## ZEAMMB73_Zm00001d018966, Acidic endochitinase in Zea mays

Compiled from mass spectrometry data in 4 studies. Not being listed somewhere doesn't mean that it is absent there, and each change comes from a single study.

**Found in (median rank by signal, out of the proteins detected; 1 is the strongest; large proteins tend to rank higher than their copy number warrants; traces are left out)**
• callus: #69 of 1400 (1 study)
• leaf: #100 of 1700 (1 study)

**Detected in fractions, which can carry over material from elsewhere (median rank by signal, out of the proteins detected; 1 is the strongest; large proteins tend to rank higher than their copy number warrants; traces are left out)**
• root apoplast, apoplastic fluid: #300 of 1200 (1 study)

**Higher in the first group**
• callus induced from immature embryo (one month) vs immature embryo — callus induced in culture from immature zygotic embryos of maize Tuxpeño VS-535 vs immature zygotic embryos of maize Tuxpeño VS-535 — quantified only in Callus from immature (n=3)
• callus induced from mature embryo (one month) vs mature embryo — callus induced in culture from mature zygotic embryos of maize Tuxpeño VS-535 vs mature zygotic embryos of maize Tuxpeño VS-535 — quantified only in Callus from mature (n=3)
• drought (10 days) vs well-watered, in inbred B73 — RuBisCO-depleted leaf extracts of maize inbred B73 — 7.6-fold (n=3)